Pseudomonas aeruginosa slyD Peptidyl-prolyl cis-trans isomerase [Q9I5A3]

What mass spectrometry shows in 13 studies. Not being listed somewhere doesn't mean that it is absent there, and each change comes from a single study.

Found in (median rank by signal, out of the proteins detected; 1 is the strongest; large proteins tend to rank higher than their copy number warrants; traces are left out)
- intracellular in epithelial cells (Pseudomonas aeruginosa with Homo sapiens) [no. 230 of 4200 (1 study)]
- cultured cells [no. 750 of 3100 (10 studies, middle half 680 to 1100)]
- cultured cells (Pseudomonas aeruginosa with Pseudomonas phage phiKZ) [no. 1100 of 3000 (2 studies, 880 to 1300)]

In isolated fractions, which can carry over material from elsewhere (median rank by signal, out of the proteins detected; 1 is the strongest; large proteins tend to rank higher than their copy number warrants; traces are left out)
- cultured cells, soluble fraction [no. 310 of 2200 (1 study)]

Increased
- Pseudomonas aeruginosa cultured in LB medium to early stationary phase | oxaborole-resistant mutant 5 vs wild type | 6.9x (n=4)
- Pseudomonas aeruginosa cultured in LB medium to early stationary phase | oxaborole-resistant mutant 7 vs wild type | 7.5x (n=4)
- Pseudomonas aeruginosa cultured in LB medium to early stationary phase | oxaborole-resistant mutant 10 vs wild type | 3.6x (n=4)
- Pseudomonas aeruginosa cultured in LB medium to early stationary phase | oxaborole-resistant mutant 11 vs wild type | 8.2x (n=4)
- Pseudomonas aeruginosa UCBPP-PA14 cells in MOPS minimal medium | transition to carbon starvation (immediately after switch) vs 48 h nitrogen starvation | 2.2x (n=4)
- Pseudomonas aeruginosa UCBPP-PA14 cells in MOPS minimal medium | nutrient-replete growth vs 48 h nitrogen starvation | 3.7x (n=4)

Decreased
- Pseudomonas aeruginosa clinical isolate LESB58 grown in cation-adjusted Mueller-Hinton broth | hydrogen peroxide (2 h) vs untreated 2 h control | 2.2x (n=4)
- Pseudomonas aeruginosa clinical isolate LESB58 grown in cation-adjusted Mueller-Hinton broth | carbenicillin (4 h) vs untreated 4 h control | 1.7x (n=4)